## Hist1h2bl (Histone H2B type 1), Rattus norvegicus

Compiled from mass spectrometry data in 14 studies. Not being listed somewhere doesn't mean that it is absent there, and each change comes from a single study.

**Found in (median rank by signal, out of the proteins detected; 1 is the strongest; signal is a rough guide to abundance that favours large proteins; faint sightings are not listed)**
- ovary	rank 3 of 2400 (1 study)
- C6 cells	rank 8 of 770 (1 study)
- colon	rank 15 of 1800 (1 study)
- astrocytes	rank 17 of 2200 (2 studies, 12 to 22)
- spinal dorsal horn	rank 17 of 1700 (1 study)
- neocortex	rank 83 of 3300 (1 study)
- RCS cells	rank 110 of 3400 (1 study)
- heart left ventricle	rank 96 of 1800 (2 studies, 54 to 140)
- plantaris muscle	rank 120 of 1100 (1 study)
- bronchoalveolar lavage fluid	rank 160 of 470 (1 study)
- cardiomyocytes	rank 1200 of 3000 (1 study)
- cardiac fibroblasts	rank 1900 of 2800 (1 study)

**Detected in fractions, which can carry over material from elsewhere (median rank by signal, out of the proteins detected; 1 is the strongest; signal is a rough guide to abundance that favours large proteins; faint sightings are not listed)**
- spleen, extracellular matrix extract	rank 11 of 480 (1 study)
- neonatal ventricular myocytes, culture medium	rank 30 of 620 (1 study)

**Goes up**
- rat RCS chondrosarcoma cells; Torin1 vs untreated, Fam134a/b/c triple knockout: 1.7× (n=4)

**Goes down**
- colon tissue of rats; TNBS-induced ulcerative colitis vs untreated control: 4.8× (n=3)

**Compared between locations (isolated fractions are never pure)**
- Rattus norvegicus; cardiac fibroblasts vs cardiomyocytes: 2.7× lower (n=3)